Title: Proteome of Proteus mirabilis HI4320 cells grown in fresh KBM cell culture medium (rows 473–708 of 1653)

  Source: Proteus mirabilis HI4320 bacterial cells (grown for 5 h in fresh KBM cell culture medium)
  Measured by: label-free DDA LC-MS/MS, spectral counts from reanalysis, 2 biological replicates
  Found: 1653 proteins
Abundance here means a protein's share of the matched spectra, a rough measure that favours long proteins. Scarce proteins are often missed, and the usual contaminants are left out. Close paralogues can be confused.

473. cgtA GTPase Obg  0.044%
474. uspG1 Universal stress protein  0.044%
475. glyQ Glycine--tRNA ligase alpha subunit  0.044%
476. dapA 4-hydroxy-tetrahydrodipicolinate synthase  0.044%
477. rimM Ribosome maturation factor RimM  0.044%
478. I3679_015245 Phosphoenolpyruvate hydrolase family protein  0.044%
479. hemE Uroporphyrinogen decarboxylase  0.043%
480. gshB Glutathione synthetase  0.043%
481. yfbU UPF0304 protein NCTC11938_04178  0.043%
482. ybaB Nucleoid-associated protein AM402_18775  0.043%
483. AM402_19585 Penicillin-binding protein activator  0.043%
484. gltA Citrate synthase  0.043%
485. AM402_08080 Universal stress protein  0.043%
486. AM402_13475 Porin  0.042%
487. pgl 6-phosphogluconolactonase  0.042%
488. mfd Transcription-repair-coupling factor  0.042%
489. argG Argininosuccinate synthase  0.042%
490. ybeZ PhoH-like protein  0.042%
491. AM402_14560 Nucleoid-associated protein AM402_14560  0.042%
492. fur Ferric uptake regulation protein  0.042%
493. oppD ABC transporter ATP-binding protein  0.041%
494. yeeX Pole-localizer protein TmaR  0.041%
495. infA Translation initiation factor IF-1  0.041%
496. gsk Guanosine-inosine kinase  0.041%
497. AM402_14315 UPF0227 protein AM402_14315  0.041%
498. AM402_02505 Penicillin-binding protein 1A  0.041%
499. fdhE Protein FdhE homolog  0.04%
500. PW210_000120 FAD-dependent oxidoreductase  0.04%
501. leuO Leucine transcriptional activator  0.04%
502. fbaB Fructose-bisphosphate aldolase class 1  0.04%
503. acpP Acyl carrier protein  0.04%
504. AM402_03565 Probable ATP-binding protein YheS  0.04%
505. ybaK Cys-tRNA(Pro)/Cys-tRNA(Cys) deacylase  0.04%
506. purD Phosphoribosylamine--glycine ligase  0.039%
507. tldD Protease TldD  0.039%
508. cpoB Cell division coordinator CpoB  0.038%
509. yhcB Z-ring associated protein G  0.038%
510. dsdA D-serine dehydratase  0.038%
511. yebC Probable transcriptional regulatory protein AM402_13035  0.038%
512. rodZ Cytoskeletal protein RodZ  0.038%
513. dacC serine-type D-Ala-D-Ala carboxypeptidase  0.038%
514. parE_1 DNA topoisomerase 4 subunit B  0.038%
515. hypE Hydrogenase expression/formation protein HypE  0.038%
516. engB Probable GTP-binding protein EngB  0.037%
517. fadR Fatty acid metabolism regulator protein  0.037%
518. srmB ATP-dependent RNA helicase SrmB  0.037%
519. secY Protein translocase subunit SecY  0.037%
520. AM402_12865 2-hydroxyacid dehydrogenase  0.037%
521. rffA dTDP-4-amino-4,6-dideoxygalactose transaminase  0.037%
522. folC Dihydrofolate synthase/folylpolyglutamate synthase  0.037%
523. AM402_03410 Insulinase family protein  0.037%
524. fklB Peptidyl-prolyl cis-trans isomerase  0.037%
525. fldA Flavodoxin  0.037%
526. gppA Guanosine-5'-triphosphate,3'-diphosphate pyrophosphatase  0.037%
527. lrp_2 AsnC family transcriptional regulator  0.037%
528. ubiE Ubiquinone/menaquinone biosynthesis C-methyltransferase UbiE  0.037%
529. NCTC10975_05078 Glycine radical enzyme, YjjI family  0.037%
530. A0A1L5JQ94 DNA 3'-5' helicase  0.036%
531. ribD Riboflavin biosynthesis protein RibD  0.036%
532. PW210_002891 Acetolactate synthase  0.036%
533. rhlE ATP-dependent RNA helicase RhlE  0.036%
534. fabG_5 3-oxoacyl-(ACP) reductase  0.036%
535. yibN Rhodanese-like domain-containing protein  0.036%
536. proB Glutamate 5-kinase  0.036%
537. matB Common pilus major fimbrillin subunit EcpA  0.036%
538. AM402_05085 ABC transporter substrate-binding protein  0.036%
539. ung Uracil-DNA glycosylase  0.036%
540. oppF Oligopeptide ABC transporter ATP-binding protein OppF  0.036%
541. AM402_14265 50S ribosomal protein L16 arginine hydroxylase  0.036%
542. rhlB ATP-dependent RNA helicase RhlB  0.035%
543. gmk Guanylate kinase  0.035%
544. kdsB 3-deoxy-manno-octulosonate cytidylyltransferase  0.035%
545. ddlA D-alanine--D-alanine ligase  0.035%
546. rppA DNA-binding response regulator  0.035%
547. EP0005 Phage replication protein  0.035%
548. murG UDP-N-acetylglucosamine--N-acetylmuramyl-(pentapeptide) pyrophosphoryl-undecaprenol N-acetylglucosamine transferase  0.034%
549. nuoE NADH-quinone oxidoreductase subunit E  0.034%
550. pcnB Poly(A) polymerase I  0.034%
551. wemL WemL  0.034%
552. dnaX DNA polymerase III subunit gamma/tau  0.034%
553. PM64421b_00021 Conjugal transfer protein  0.034%
554. argR Arginine repressor  0.034%
555. ispB Octaprenyl diphosphate synthase  0.034%
556. efp Elongation factor P  0.034%
557. AM402_20240 Biotin carboxylase  0.034%
558. usg Aspartate-semialdehyde dehydrogenase  0.034%
559. pth Peptidyl-tRNA hydrolase  0.034%
560. tgt Queuine tRNA-ribosyltransferase  0.034%
561. seqA Negative modulator of initiation of replication  0.033%
562. pyrF Orotidine 5'-phosphate decarboxylase  0.033%
563. proC Pyrroline-5-carboxylate reductase  0.033%
564. AM402_19565 LysR family transcriptional regulator  0.033%
565. dsbA_2 Thiol:disulfide interchange protein DsbA  0.033%
566. NCTC11938_00184 N-acetyltransferase domain-containing protein  0.033%
567. AM402_15440 Ribosomal protein S12 methylthiotransferase accessory factor YcaO  0.033%
568. fhs Formate--tetrahydrofolate ligase  0.033%
569. folE GTP cyclohydrolase 1  0.033%
570. eco Ecotin  0.033%
571. gcvT Aminomethyltransferase  0.033%
572. def Peptide deformylase  0.033%
573. yajC Sec translocon accessory complex subunit YajC  0.033%
574. rnc Ribonuclease 3  0.033%
575. dnaN Beta sliding clamp  0.033%
576. ahpF Alkyl hydroperoxide reductase subunit F  0.032%
577. slyB Glycine zipper 2TM domain-containing protein  0.032%
578. xthA Exodeoxyribonuclease III  0.032%
579. wzzE ECA polysaccharide chain length modulation protein  0.032%
580. AM402_16655 Transcriptional regulator  0.032%
581. AM402_15270 Type VI secretion system-associated protein  0.032%
582. AM402_00410 N-acetylmuramoyl-L-alanine amidase  0.032%
583. nfuA Fe/S biogenesis protein NfuA  0.032%
584. rpmG Large ribosomal subunit protein bL33  0.032%
585. AM402_19320 NADH-dependent alcohol dehydrogenase  0.032%
586. AM402_18260 Apolipoprotein A1/A4/E family protein  0.032%
587. mlaC Phospholipid-binding protein MlaC  0.032%
588. queC 7-cyano-7-deazaguanine synthase  0.032%
589. map2 Methionine aminopeptidase  0.032%
590. AM402_00275 Translocation and assembly module TamB  0.032%
591. macA_2 HlyD-family secretion protein  0.032%
592. bioD_2 ATP-dependent dethiobiotin synthetase BioD  0.032%
593. terE Chemical-damaging agent resistance protein C  0.032%
594. yicC YicC family protein  0.032%
595. PW210_002576 Flotillin family protein  0.031%
596. hcpC Beta-lactamase hcpC  0.031%
597. rsmG Ribosomal RNA small subunit methyltransferase G  0.031%
598. folD Bifunctional protein FolD  0.031%
599. AM402_06220 UPF0325 protein AM402_06220  0.031%
600. cyoB Cytochrome bo(3) ubiquinol oxidase subunit 1  0.031%
601. AM402_16640 PTS N-acetyl glucosamine transporter subunit IIABC  0.031%
602. sodA Superoxide dismutase  0.031%
603. rpmF Large ribosomal subunit protein bL32  0.031%
604. rcsB Transcriptional regulatory protein RcsB  0.031%
605. uup ATP-binding protein Uup  0.031%
606. tdh L-threonine 3-dehydrogenase  0.031%
607. pdxB Erythronate-4-phosphate dehydrogenase  0.031%
608. cmk Cytidylate kinase  0.031%
609. PW210_001602 Probable ATP-binding protein YbiT  0.031%
610. mtaD Amidohydrolase  0.03%
611. pykA_3 pyruvate kinase  0.03%
612. gstB Glutathione S-transferase GST-6.0  0.03%
613. era GTPase Era  0.03%
614. kbl 2-amino-3-ketobutyrate coenzyme A ligase  0.03%
615. AM402_18765 Carbon starvation protein A  0.03%
616. tsr_3 Methyl-accepting chemotaxis protein  0.03%
617. hflK_3 Protein QmcA  0.03%
618. trmJ tRNA (cytidine/uridine-2'-O-)-methyltransferase TrmJ  0.03%
619. nuoB NADH-quinone oxidoreductase subunit B  0.03%
620. atpC ATP synthase epsilon chain  0.03%
621. wemM WemM  0.03%
622. rpe Ribulose-phosphate 3-epimerase  0.03%
623. minE Cell division topological specificity factor  0.03%
624. pspA Phage shock protein PspA  0.03%
625. rdgC Recombination-associated protein RdgC  0.03%
626. AM402_20045 P-type Zn(2+) transporter  0.03%
627. hinT Nucleotide-binding protein  0.029%
628. elbB Glyoxalase  0.029%
629. pncB Nicotinate phosphoribosyltransferase  0.029%
630. tsaD tRNA N6-adenosine threonylcarbamoyltransferase  0.029%
631. iclR Transcriptional repressor IclR  0.029%
632. thiI tRNA sulfurtransferase  0.029%
633. AM402_03850 Aspartokinase  0.029%
634. rlmH Multifunctional fusion protein  0.029%
635. AM402_09610 Chemotaxis protein CheA  0.029%
636. rsmE Ribosomal RNA small subunit methyltransferase E  0.029%
637. ftnA Ferritin  0.029%
638. msbA Lipid A ABC transporter ATP-binding protein/permease MsbA  0.029%
639. nlpD Lipoprotein  0.029%
640. AM402_16225 GTP cyclohydrolase 1 type 2 homolog  0.028%
641. yfgD Arsenate reductase  0.028%
642. AM402_18705 DNA-binding protein  0.028%
643. AM402_19225 Porin  0.028%
644. hemY Protoheme IX biogenesis protein  0.028%
645. murE UDP-N-acetylmuramoyl-L-alanyl-D-glutamate--2,6-diaminopimelate ligase  0.028%
646. ubiG Ubiquinone biosynthesis O-methyltransferase  0.028%
647. fabA 3-hydroxydecanoyl-[acyl-carrier-protein] dehydratase  0.028%
648. AM402_19195 Nitroreductase  0.028%
649. gss Bifunctional glutathionylspermidine amidase/synthase  0.028%
650. dnaA Chromosomal replication initiator protein DnaA  0.028%
651. npdA NAD-dependent protein deacylase  0.028%
652. yeiP Elongation factor P-like protein  0.028%
653. AM402_19260 Hydrogenase maturation factor HypB  0.028%
654. psd Phosphatidylserine decarboxylase proenzyme  0.028%
655. wemK WemK  0.027%
656. serB Phosphoserine phosphatase  0.027%
657. aroA 3-phosphoshikimate 1-carboxyvinyltransferase  0.027%
658. yclQ_2 Iron ABC transporter substrate-binding protein  0.027%
659. AM402_11315 Cyclopropane-fatty-acyl-phospholipid synthase  0.027%
660. hslO 33 kDa chaperonin  0.027%
661. yciO DsRNA-binding protein  0.027%
662. cmoB tRNA U34 carboxymethyltransferase  0.027%
663. frsA Esterase FrsA  0.027%
664. wabH WabH  0.027%
665. spoT guanosine-3',5'-bis(diphosphate) 3'-diphosphatase  0.027%
666. AM402_10870 Capsular biosynthesis protein CpsI  0.027%
667. lpxA Acyl-[acyl-carrier-protein]--UDP-N-acetylglucosamine O-acyltransferase  0.027%
668. yihX Phosphatase  0.026%
669. atpB ATP synthase subunit a  0.026%
670. panB 3-methyl-2-oxobutanoate hydroxymethyltransferase  0.026%
671. AM402_04275 Lipoprotein  0.026%
672. hpt Hypoxanthine phosphoribosyltransferase  0.026%
673. NCTC10975_03045 Protein of uncharacterized function (DUF2594)  0.026%
674. AM402_08645 Ancillary SecYEG translocon subunit  0.026%
675. accB Biotin carboxyl carrier protein of acetyl-CoA carboxylase  0.026%
676. wemI WemI  0.026%
677. pitA Phosphate transporter  0.026%
678. A0AAJ0Y9N6 Oxidoreductase  0.026%
679. mraW Ribosomal RNA small subunit methyltransferase H  0.026%
680. PW210_001822 Glycosyltransferase family 39 protein  0.026%
681. glpK Glycerol kinase  0.026%
682. ribA GTP cyclohydrolase-2  0.026%
683. fadD Long-chain-fatty-acid--CoA ligase  0.025%
684. deoA Thymidine phosphorylase  0.025%
685. fsaA Fructose-6-phosphate aldolase  0.025%
686. galE UDP-glucose 4-epimerase  0.025%
687. epd D-erythrose-4-phosphate dehydrogenase  0.025%
688. menD 2-succinyl-5-enolpyruvyl-6-hydroxy-3-cyclohexene-1-carboxylate synthase  0.025%
689. AM402_06160 Glycine cleavage system transcriptional activator  0.025%
690. hemH Ferrochelatase  0.025%
691. gloA Lactoylglutathione lyase  0.025%
692. AM402_07700 tRNA-modifying protein YgfZ  0.025%
693. AM402_03995 O-succinylhomoserine sulfhydrylase  0.025%
694. AM402_18750 UPF0597 protein AM402_18750  0.025%
695. cdd Cytidine deaminase  0.025%
696. dnaB Replicative DNA helicase  0.025%
697. AM402_20625 Uncharacterized protein  0.025%
698. ispF 2-C-methyl-D-erythritol 2,4-cyclodiphosphate synthase  0.024%
699. ndk_2 Nucleoside diphosphate kinase  0.024%
700. hpmA Hemolysin  0.024%
701. aroB 3-dehydroquinate synthase  0.024%
702. sthA Soluble pyridine nucleotide transhydrogenase  0.024%
703. AM402_18920 Uncharacterized lipoprotein  0.024%
704. dut Deoxyuridine 5'-triphosphate nucleotidohydrolase  0.024%
705. AM402_20650 Acetyltransferase  0.024%
706. prmA Ribosomal protein L11 methyltransferase  0.024%
707. AM402_09225 Outer membrane protein  0.024%
708. mukE Chromosome partition protein MukE  0.024%